Title: Caenorhabditis elegans mrpl-22 – Mitochondrial Ribosomal Protein, Large [Q9XX18]

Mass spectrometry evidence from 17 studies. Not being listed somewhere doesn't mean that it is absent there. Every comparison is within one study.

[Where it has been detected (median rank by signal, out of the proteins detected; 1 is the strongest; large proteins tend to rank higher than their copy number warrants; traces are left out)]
• young adult  rank 1600 of 5200 (2 studies, 1200 to 2100)
• whole organism  rank 2100 of 4500 (5 studies, 2000 to 2900)
• whole animal  rank 2300 of 5000 (3 studies, 1900 to 2300)
• gonad  rank 1600 of 2500 (1 study)
• whole body  rank 2700 of 5100 (4 studies, 2100 to 2900)
• larva  rank 2300 of 3300 (1 study)

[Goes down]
• whole L1 larvae of Caenorhabditis elegans lin-52(n771) mutants | UV-B (60 mJ/cm2, 6 h) vs mock treatment | 1.6-fold (n=5)
• whole adult C. elegans worms | day 5 vs day 1 of adulthood, wild type | 2.2-fold (n=4)
• whole 4-day-old adult Caenorhabditis elegans EG1285 unc-47p::GFP GABAergic reporter worms | 200 µg/mL silica nanoparticles vs water mock control | 1.6-fold (n=6)